CSAD Cysteine sulfinic acid decarboxylase in Homo sapiens [Q9Y600]

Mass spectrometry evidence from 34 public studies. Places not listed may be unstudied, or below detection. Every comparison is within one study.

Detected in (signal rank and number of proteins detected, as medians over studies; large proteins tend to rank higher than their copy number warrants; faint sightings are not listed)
- visceral adipose tissue; no. 460 of 1600 (1 study)
- adipocytes; no. 960 of 3700 (2 studies, 810 to 1100)
- skin tumor; no. 1700 of 6500 (1 study)
- skull; no. 1300 of 3300 (1 study)
- cultured adipocytes; no. 2100 of 6000 (1 study)
- subcutaneous adipose tissue; no. 1700 of 3900 (3 studies, 1000 to 2700)
- breast; no. 2400 of 7300 (1 study)
- synovial membrane; no. 2600 of 7000 (1 study)
- thoracic aorta; no. 2600 of 6800 (1 study)
- brown adipocytes; no. 1900 of 3100 (1 study)
- skull bone marrow; no. 2400 of 4300 (1 study)
- sperm; no. 3800 of 6800 (2 studies, 3400 to 4100)
- articular chondrocytes; no. 4200 of 7200 (1 study)
- midbrain organoids; no. 4000 of 6300 (1 study)
- iPSC-derived astrocytes; no. 4500 of 6800 (2 studies, 4300 to 4700)
- breast tumor; no. 4400 of 6700 (1 study)
- MCF7 cells; no. 4500 of 6600 (1 study)
- MCF7 and T47D cells; no. 4800 of 7400 (1 study)
- Merkel cell carcinoma xenograft tumor (Homo sapiens with Mus musculus); no. 6900 of 11000 (1 study)

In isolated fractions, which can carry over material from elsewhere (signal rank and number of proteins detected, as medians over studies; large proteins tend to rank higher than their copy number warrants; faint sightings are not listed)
- MRC-5 cells, extracellular vesicles; no. 160 of 830 (1 study)

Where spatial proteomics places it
- cytosol; HEK293 cells, SGBS adipocytes

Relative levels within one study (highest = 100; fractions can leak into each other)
- LCC2 cells 100, MCF7 cells 48, SK-BR-3 cells 44, HCC1569 cells 34, down to HCC1937 cells 25
- T47D cells 100, HCC1419 cells 64, MDA-MB-157 cells 38, MCF7 cells 38, down to SUM149PT cells 19
- HCC2157 cells 100, MDA-MB-453 cells 97, MDA-MB-468 cells 44, SUM185PE cells 42, down to MDA-MB-231 cells 28
- adipocytes 100, white adipose tissue 53, stromal vascular fraction 18

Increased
- gefitinib (48 h) vs untreated, both with control siRNA [human A431 epidermoid carcinoma cells]: 1.4-fold (n=3)
- rosiglitazone vs solvent control [adipocytes differentiated in culture from stromal vascular fraction cells of human subcutaneous adipose tissue]: 16-fold (n=7)
- day 4 vs day 0 of neuronal differentiation [H9 human embryonic stem cells differentiating into induced neurons by NGN2 induction]: 2.7-fold (n=2)
- day 6 vs day 0 of neuronal differentiation [H9 human embryonic stem cells differentiating into induced neurons by NGN2 induction]: 3-fold (n=2)
- day 8 vs day 0 of neuronal differentiation [H9 human embryonic stem cells differentiating into induced neurons by NGN2 induction]: 2.7-fold (n=2)
- day 10 vs day 0 of neuronal differentiation [H9 human embryonic stem cells differentiating into induced neurons by NGN2 induction]: 2.7-fold (n=2)
- day 12 vs day 0 of neuronal differentiation [H9 human embryonic stem cells differentiating into induced neurons by NGN2 induction]: 2.4-fold (n=2)
- day 3 vs day 0 of neuronal induction, 2D culture [human ReNcell neural stem cells differentiated into neurons]: 2.1-fold (n=2)
- day 8 vs day 0 of neuronal induction, 2D culture [human ReNcell neural stem cells differentiated into neurons]: 6.1-fold (n=2)
- day 18 vs day 0 of neuronal induction, 2D culture [human ReNcell neural stem cells differentiated into neurons]: 5.1-fold (n=2)
- day 3 vs day 0 of neuronal induction, 3D culture [human ReNcell neural stem cells differentiated into neurons]: 2.1-fold (n=2); this study has 2 more such comparisons
- rosiglitazone vs DMSO (4 days) [in vitro differentiated human SGBS adipocytes]: 1.6-fold (n=4)
- rosiglitazone vs DMSO (8 days) [in vitro differentiated human SGBS adipocytes]: 1.8-fold (n=3)
- 10 µM TBBPS vs DMSO (8 days) [in vitro differentiated human SGBS adipocytes]: 1.5-fold (n=4)

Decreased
- triple-negative breast tumor vs matched adjacent non-tumor tissue [surgically resected breast tissue from patients with triple-negative breast cancer]: 5.5-fold (n=9)
- reconditioning with whole blood vs decellularized [tissue-engineered human veins]: 1.8-fold (n=15)

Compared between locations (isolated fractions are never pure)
- primary adipocytes vs stromal vascular fraction [Homo sapiens]: 4.3-fold higher (n=7)
- nucleus vs cytosol, resting cells [Homo sapiens CD4+ T cells]: 2.7-fold lower (n=3)
- membrane/organelle fraction vs cytosol, resting cells [Homo sapiens CD4+ T cells]: 3.3-fold lower (n=3)
- whole adipose tissue vs stromal vascular fraction [Homo sapiens]: 2.5-fold higher (n=7)